**Mus musculus Slc6a19 (Sodium-dependent neutral amino acid transporter B(0)AT1) [Q9D687]**

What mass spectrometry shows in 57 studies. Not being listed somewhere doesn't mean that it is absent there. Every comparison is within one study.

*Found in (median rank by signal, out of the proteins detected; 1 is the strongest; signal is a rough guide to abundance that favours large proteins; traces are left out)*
intestinal villus; #210 of 1000 (1 study)
kidney tubules; #710 of 6100 (2 studies, 380 to 1000)
urine; #390 of 1300 (2 studies, 220 to 560)
jejunum; #800 of 5400 (3 studies, 770 to 1100)
feces; #340 of 990 (1 study)
small intestine epithelium; #760 of 4200 (2 studies, 210 to 1300)
small intestine; #1000 of 6000 (2 studies)
kidney; #970 of 5100 (26 studies, middle half 510 to 1400)
intestine; #1200 of 7600 (3 studies, 560 to 1700)
feces (microbial community with Mus musculus); #440 of 720 (2 studies, 420 to 460)
kidney cortex; #750 of 1700 (1 study)
saliva; #1100 of 2700 (1 study)
glomerulus; #1600 of 4100 (4 studies, 700 to 1800)
kidney glomerulus; #2600 of 8800 (1 study)
ileum; #1800 of 3800 (2 studies, 1000 to 2500)
paw skin; #3600 of 6900 (2 studies, 3400 to 3800)
stomach; #4500 of 7100 (1 study)
glomeruli; #5300 of 9700 (1 study)

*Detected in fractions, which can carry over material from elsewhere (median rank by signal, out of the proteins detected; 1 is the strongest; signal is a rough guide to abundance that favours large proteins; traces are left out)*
kidney, integral membranes; #290 of 1700 (1 study)
kidney, extracted fraction; #420 of 2300 (1 study)
intestine, integral membranes; #420 of 1900 (1 study)

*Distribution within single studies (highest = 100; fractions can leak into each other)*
kidney 100, brain 22, liver 17
intestinal villus 100, intestinal crypt (Paneth cell-enriched) 9, intestinal smooth muscle 4
kidney 100
kidney 100, brain 10, liver 9
kidney 100, small intestine 63, stomach 28

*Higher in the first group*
young plasma sEV injection vs PBS injection, in kidney of 21-month-old male C57BL/6J mice: 1.4× (n=4)
4 weeks vs 1 week of age, in kidney of C57BL/6J mice: 7.1× (n=10)
dietary restriction vs ad libitum feeding, in small intestinal crypts of young mice: 2.3× (n=4)

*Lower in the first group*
AEP knockout vs wild type, in kidney lysosomal fractions of mice: 2.1× (n=3)
unilateral ureteral obstruction vs sham operation, in kidney of adult mice: quantified only in Sham (n=5)
sepsis-associated acute kidney injury vs sepsis without kidney injury, both 24 h after LPS, in kidney of adult male C57BL/6 mice: 1.7× (n=6)
liver-specific Uox knockout vs control, in kidney of mice with hepatocyte-specific Uox deletion and control mice: 1.9× (n=6)
imiquimod with vehicle gel vs vehicle gel only, in back skin of adult mice: quantified only in vehicle control (n=6)
proximal tubule megalin deletion vs Cre-negative control, before cardiac arrest and CPR, in 24 h urine collections from adult LRP2(fl/fl);apoE-Cre mice: 2.3× (n=2)

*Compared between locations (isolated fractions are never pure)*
crypt region (Paneth cell-enriched) vs villi, in laser-capture microdissected regions of mouse small intestine: 12× lower (n=3)
villi vs crypts, both pair-fed, in Mus musculus: 16× higher (n=7)
kidney vs brain, in Mus musculus: 4.5× higher (n=2)
kidney vs brain, in Mus musculus: 10× higher (n=2)
Lgr5-high cells vs Lgr5-low cells, in Mus musculus: 3× lower (n=12)
lung vs kidney, in Mus musculus: quantified only in kidney (n=3)
epithelial cell-enriched fraction vs whole jejunum tissue, in Mus musculus: 3.1× higher (n=9)